Title: C1QL3, Complement C1q-like protein 3, Homo sapiens

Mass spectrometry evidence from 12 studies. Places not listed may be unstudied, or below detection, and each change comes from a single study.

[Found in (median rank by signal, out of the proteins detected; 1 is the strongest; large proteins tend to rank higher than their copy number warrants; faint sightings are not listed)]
  cerebrospinal fluid — #760 of 1600 (3 studies, 640 to 1100)
  stem cell-derived islets — #2200 of 4700 (1 study)
  temporal lobe — #2200 of 3800 (1 study)
  motor cortex — #2000 of 3000 (1 study)
  frontal cortex — #2400 of 3700 (1 study)
  cerebral cortex — #3300 of 6100 (2 studies, 3100 to 3500)
  prefrontal cortex — #4300 of 8500 (1 study)
  temporal cortex — #3400 of 5300 (1 study)

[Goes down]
  semantic dementia vs non-demented controls, in laser-microdissected grey matter of temporal cortex from human post-mortem brain: 2.7-fold (n=22)

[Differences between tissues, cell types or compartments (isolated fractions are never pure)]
  density fraction 7 (mitochondria-enriched EVs) vs fraction 4 (endo-lysosomal-enriched EVs), in extracellular vesicles isolated by density gradient from postmortem brain tissue of individuals with Alzheimer's disease: 1.6-fold lower (n=8)
  isolated cerebral vessels vs bulk cortical tissue, in cortical brain tissue of healthy adult humans: 3-fold lower (n=4)